## Phosphoprotein associated with glycosphingolipid-enriched microdomains 1 (Pag1), Mus musculus [Q3U1F9]

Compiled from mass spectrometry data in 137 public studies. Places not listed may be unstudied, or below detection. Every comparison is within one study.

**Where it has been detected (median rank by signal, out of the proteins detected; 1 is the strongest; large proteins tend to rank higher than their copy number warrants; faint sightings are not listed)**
liver-recruited macrophages: no. 870 of 4600 (1 study)
bone marrow neutrophils: no. 1000 of 4100 (2 studies, 360 to 1700)
γδT17 cells: no. 1300 of 6100 (1 study)
hippocampal neurons: no. 1600 of 8000 (1 study)
cultured microglia: no. 1900 of 7000 (1 study)
microglia: no. 2000 of 6300 (7 studies, 980 to 3800)
glomeruli: no. 2600 of 9700 (1 study)
B cells: no. 2100 of 6000 (3 studies, 1800 to 2900)
glomerulus: no. 2200 of 6300 (3 studies, 1800 to 3500)
mast cells: no. 2300 of 6600 (1 study)
thymus: no. 2600 of 7900 (2 studies)
peritoneal macrophages: no. 2800 of 6800 (1 study)
spleen B cells: no. 2600 of 5900 (2 studies)
natural killer cells: no. 2300 of 4600 (2 studies, 2200 to 2400)
alveolar macrophages: no. 2200 of 4000 (1 study)
lung: no. 2800 of 6300 (14 studies, middle half 2200 to 3500)
synovial fluid cells: no. 2000 of 3100 (1 study)
cytotoxic T cells: no. 3000 of 6600 (3 studies, 2400 to 4700)
naive CD4+ T cells: no. 2300 of 3800 (1 study)
spleen T cells: no. 2200 of 3300 (1 study)
astrocytes: no. 3200 of 6800 (2 studies, 3100 to 3200)
naive CD8+ T cells: no. 2700 of 4700 (2 studies, 2100 to 3200)
activated B cells: no. 3500 of 7800 (2 studies, 3300 to 3600)
spleen: no. 3600 of 8200 (6 studies, 2500 to 4500)
femur: no. 3200 of 6200 (1 study)
CD8+ T cells: no. 3400 of 6800 (6 studies, 1800 to 4300)
J774A.1 cells: no. 3200 of 5900 (1 study)
kidney glomerulus: no. 3900 of 8800 (1 study)
peritoneal exudate cells: no. 2900 of 4700 (1 study)
cerebellum: no. 3500 of 6700 (4 studies, 3000 to 4500)
forearm bone: no. 3400 of 6400 (1 study)
podocytes: no. 3200 of 5500 (2 studies, 1700 to 4800)
CD4+ T cells: no. 3700 of 7200 (4 studies, 2800 to 4900)
retina: no. 3500 of 6100 (2 studies, 3100 to 3900)
T cells: no. 3700 of 6800 (2 studies, 2400 to 5000)
spinal cord macrophages: no. 4200 of 8400 (1 study)
prefrontal cortex: no. 3700 of 6400 (1 study)
pelvis: no. 3700 of 6100 (1 study)
dorsal root ganglion: no. 4200 of 7900 (3 studies, 2700 to 4700)
cortical neurons: no. 3800 of 6500 (4 studies, 3100 to 4500)
sciatic nerve: no. 4000 of 7000 (3 studies, 3700 to 4500)
hepatocytes: no. 3500 of 5300 (2 studies, 2600 to 4300)
marginal zone B cells: no. 3300 of 4900 (1 study)
splenic marginal zone B cells: no. 3400 of 4900 (1 study)
blood progenitor cells: no. 4500 of 8300 (1 study)
hippocampus: no. 4100 of 6600 (8 studies, middle half 2800 to 4300)
hypothalamus: no. 4300 of 7100 (2 studies, 4000 to 4600)
brain: no. 4600 of 7800 (7 studies, 2900 to 5800)
pancreatic islets: no. 4400 of 7000 (2 studies, 3400 to 5500)
MIN6 cells: no. 4900 of 8300 (1 study)
immortalized bone marrow-derived macrophages: no. 4300 of 6300 (1 study)
colon epithelial cells: no. 4600 of 7300 (2 studies)
thalamus: no. 5100 of 8800 (1 study)
striatum: no. 5000 of 8300 (2 studies, 4600 to 5400)
cortex: no. 4500 of 6700 (1 study)
Th2 cells: no. 4700 of 7200 (1 study)
cerebral cortex: no. 4600 of 6600 (3 studies, 2600 to 4800)
pancreas: no. 5500 of 7900 (1 study)
embryonic fibroblasts: no. 5600 of 8200 (3 studies, 5100 to 6000)
IMG microglial cells: no. 5600 of 8100 (1 study)
fibroblasts: no. 5500 of 7900 (1 study)
testis: no. 6300 of 9500 (2 studies, 5600 to 7000)

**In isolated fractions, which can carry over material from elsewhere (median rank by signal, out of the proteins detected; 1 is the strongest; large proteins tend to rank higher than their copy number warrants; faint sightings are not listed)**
T-cell blasts, T-cell immunological synaptosomes: no. 470 of 3300 (1 study)
hippocampus, synaptosomes: no. 1500 of 8100 (1 study)
cerebral cortex, synaptosomes: no. 1700 of 8100 (1 study)
bone marrow, membranes: no. 2100 of 8500 (1 study)

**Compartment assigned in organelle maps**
plasma membrane: cortical neurons

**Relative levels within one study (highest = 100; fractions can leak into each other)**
cultured microglia 100, microglia 96, BV-2 cells 5

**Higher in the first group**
splenic B cells from Cd23-cre mice activated for 24 h on CD40L-expressing feeder cells with IL-4; Eif4a1 knockout vs wild type: 1.6x (n=3)
bone marrow-derived macrophages differentiated in vitro with M-CSF from C57BL/6J mice; LPS plus dexamethasone vs LPS alone (24 h): 1.9x (n=4)
EpCAM+ colonic epithelial cells sorted from distal colon of C57BL/6 mice; wild-type C. rodentium-attached cells (6 dpi) vs uninfected: 1.6x (n=3)
EpCAM+ colonic epithelial cells sorted from distal colon of C57BL/6 mice; CRM12 C. rodentium-attached cells (6 dpi) vs uninfected: 1.7x (n=3)
intestinal epithelial cells isolated from the colon of mice; wild-type Citrobacter rodentium infection vs uninfected: 1.5x (n=2)
mini-gut organoids grown from mouse Lgr5+ intestinal stem cells in Matrigel; differentiated enterocyte-like state (Wnt inhibition with IWP-2) vs crypt-like state (Wnt stimulation with CHIR99021): 1.7x (n=3)
mini-gut organoids grown in Matrigel from mouse Lgr5+ intestinal stem cells; differentiated (Wnt inhibition, IWP-2) vs crypt-like (Wnt stimulation, CHIR99021): 1.7x (n=3)
liver of male C57BL/6 mice; CCl4 vs olive oil control: 1.4x (n=3)
spleen of C57BL/6J mice; 4 weeks vs 1 week of age: 1.7x (n=10)
murine T cells; hypoxia vs normoxia, wild type: 1.7x (n=4)

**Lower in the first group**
B cells purified from lymph nodes of adult C57BL/6 mice; anti-IgM (40 h) vs naive: 1.9x (n=3)
B cells purified from lymph nodes of adult C57BL/6 mice; anti-IgM + anti-CD40 (40 h) vs naive: 2.2x (n=3)
B cells purified from lymph nodes of adult C57BL/6 mice; anti-IgM + anti-CD40 + IL-4 (40 h) vs naive: 1.5x (n=3)
primary CD4+ T cells from mice transduced with an empty vector; CD3/CD28 activation for 24 h vs non-stimulated, empty vector: 1.8x (n=4)
primary CD4+ T cells from mice transduced with an empty vector; CD3/CD28 activation for 48 h vs non-stimulated, empty vector: 2.2x (n=4)
CD8+ T cells from wild-type mice; CD3/CD28 stimulation for 48 h vs not stimulated, Foxk1 knockout: 3.1x (n=4)
lung tissue of mice; bleomycin vs saline, in Vcan heterozygous mice: 1.8x (n=3)
cultured primary mouse mast cells; IgE and IL-33 vs untreated: 1.8x (n=4)
cultured primary mouse mast cells; IgE, IL-4 and IL-33 vs untreated: 1.8x (n=4)
primary hepatocytes isolated from liver of adult male C57BL/6NTac mice and 2D-cultured vs liver of adult male C57BL/6NTac mice; 24 h 2D culture of primary hepatocytes vs whole liver: 6.9x (n=8)
phagosomes isolated from RAW264.7 mouse macrophages; IFN-γ activation vs resting: quantified only in resting (n=3)
subcutaneous white adipose tissue of male C57BL/6J mice; cold (5 °C) vs thermoneutral (30 °C), 3 weeks: 1.5x (n=5)

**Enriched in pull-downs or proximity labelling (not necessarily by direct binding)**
streptavidin pull-downs of biotinylated proteins from cortex of adult mice with astrocyte-specific AAV expression; astrocyte TurboID pull-down vs tdTomato control pull-down, both PBS-injected: quantified only in TurboID PBS (n=3)
streptavidin pull-downs of biotinylated proteins from cortex of adult mice with astrocyte-specific AAV expression; astrocyte TurboID pull-down vs tdTomato control pull-down, both LPS-injected: quantified only in TurboID LPS (n=3)
primary hippocampal neurons from wild-type neonatal mice cultured to DIV12, biotinylated by antibody-guided proximity labeling; anti-IgLON5 antibody-induced IgLON5 cluster proximity labeling vs control IgG labeling: 3.3x (n=4)

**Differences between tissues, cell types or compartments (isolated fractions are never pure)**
Mus musculus; podocytes vs endothelial cells: quantified only in podocyte (n=5)
Mus musculus T-cell blasts; TIS vs parental cell lysate: 140x higher (n=3)
Mus musculus T-cell blasts; exosomes vs parental cell lysate: 13x higher (n=3)

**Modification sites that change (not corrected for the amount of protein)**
S247 phosphorylation (Q3U1F9): mouse Ba/F3 pro-B cells expressing JAK2 V617F; Ybx1 shRNA knockdown vs non-targeting shRNA: 2x lower (n=4)
S247 phosphorylation (Q3U1F9): ULK1/ULK2 double knockout mouse embryonic fibroblasts; HBSS starvation (1 h) vs fed DMEM, in ULK1-re-expressing cells: 1.6x lower (n=5)
S292+S295 phosphorylation (Q3U1F9): cortex of 4-6 week-old mice; TrkC D240A;D242A knock-in vs wild type: 1.3x higher (n=4)
S293 phosphorylation (Q3U1F9): mouse Ba/F3 pro-B cells expressing JAK2 V617F; Ybx1 shRNA knockdown vs non-targeting shRNA: 2.2x lower (n=4)
S293 phosphorylation (Q3U1F9): quiescent primary lung fibroblasts from mice, grown to confluence in culture; 32 °C vs 37 °C, both in 350 mOsm/l medium: 1.8x lower (n=2)
S295 phosphorylation (Q3U1F9): mouse Ba/F3 pro-B cells expressing JAK2 V617F; Ybx1 shRNA knockdown vs non-targeting shRNA: 1.5x lower (n=4)
S350 phosphorylation (Q3U1F9): ULK1/ULK2 double knockout mouse embryonic fibroblasts; HBSS starvation (1 h) vs fed DMEM, in ULK1-re-expressing cells: 1.9x lower (n=5)
S379 phosphorylation (Q3U1F9): mouse Ba/F3 pro-B cells expressing JAK2; JAK2 V617F vs wild-type JAK2, both untreated: 1.8x higher (n=4)
S379 phosphorylation (Q3U1F9): mouse Ba/F3 pro-B cells expressing JAK2; EPO vs untreated, wild-type JAK2: 1.8x higher (n=4)
S379 phosphorylation (Q3U1F9): mouse Ba/F3 pro-B cells expressing JAK2 V617F; MEK inhibitor vs DMSO: 1.7x lower (n=4)
S379 phosphorylation (Q3U1F9): hippocampus of adult male C57BL/6N mice; pilocarpine-induced status epilepticus vs mock treatment, both 4 h after, diazepam given to both: 1.4x higher (n=4)
S379 phosphorylation (Q3U1F9): liver of mice; long-acting glucagon analogue vs vehicle, chow diet: 1.9x higher (n=4)
S52 phosphorylation (Q3U1F9): hippocampus of adult male C57BL/6N mice; pilocarpine-induced status epilepticus vs mock treatment, both 4 h after, diazepam given to both: 1.3x higher (n=4)
S63 phosphorylation (Q3U1F9): mouse Ba/F3 pro-B cells expressing JAK2; JAK2 V617F vs wild-type JAK2, both untreated: quantified only in WT untreated (n=4)
S63 phosphorylation (Q3U1F9): mouse Ba/F3 pro-B cells expressing JAK2; EPO vs untreated, wild-type JAK2: quantified only in WT untreated (n=4)
Y224 phosphorylation (Q3U1F9): short-term expanded primary CD4+ T cells from mouse lymph nodes and spleen; TCR stimulation (15 s) vs unstimulated: 1.7x lower (n=3)